**MRPL12 – Mitochondrial ribosomal protein L12 in Sus scrofa**

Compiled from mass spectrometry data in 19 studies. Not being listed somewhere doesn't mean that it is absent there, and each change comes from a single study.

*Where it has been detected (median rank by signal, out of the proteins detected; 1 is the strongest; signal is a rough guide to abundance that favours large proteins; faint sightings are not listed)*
distal colon | rank 510 of 3200 (1 study)
pancreatic ductal organoids | rank 850 of 8300 (1 study)
skeletal muscle | rank 270 of 780 (1 study)
longissimus dorsi muscle | rank 740 of 5100 (1 study)
liver | rank 810 of 5600 (1 study)
anterior pituitary cells | rank 890 of 6400 (1 study)
fermented sausage (Sus scrofa with Lactococcus lactis) | rank 610 of 1900 (1 study)
heart left ventricle | rank 750 of 2400 (2 studies, 650 to 850)
cecum | rank 1000 of 3500 (1 study)
jejunum | rank 1100 of 3500 (1 study)
skeletal muscle | rank 1000 of 3000 (1 study)
ileum | rank 1100 of 3300 (1 study)
cerebral cortex | rank 1400 of 4600 (1 study)
pancreas | rank 1800 of 6500 (2 studies, 1300 to 2200)
proximal colon | rank 1400 of 3500 (1 study)
lung | rank 1300 of 2800 (2 studies, 450 to 2100)
caudate nucleus | rank 1800 of 5100 (1 study)
heart | rank 1400 of 2400 (1 study)
endometrium | rank 2100 of 5100 (1 study)
airway leukocytes | rank 1600 of 2400 (1 study)

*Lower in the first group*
backfat of Ningxiang barrow pigs; 360 days vs 60 days of age: 1.3-fold (n=3)
longissimus dorsi muscle of large-body Lijiang pigs; 6 months vs 0 months old, large-body Lijiang pigs: 3-fold (n=3)
longissimus dorsi muscle of small-body Lijiang pigs; 6 months vs 0 months old, small-body Lijiang pigs: 4-fold (n=3)